== Gossypium hirsutum LOC107934781 (TRAF-type domain-containing protein) [A0A1U8MB44] ==

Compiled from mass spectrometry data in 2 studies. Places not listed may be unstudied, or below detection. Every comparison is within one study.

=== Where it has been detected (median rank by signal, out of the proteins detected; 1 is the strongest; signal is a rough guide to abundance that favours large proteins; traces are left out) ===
* pollen, binucleate microspore stage [#690 of 4500 (1 study)]
* pollen [#560 of 810 (1 study)]
* pollen, uninucleate microspore stage [#1800 of 4400 (1 study)]
* pollen, tetrad stage [#1900 of 4400 (1 study)]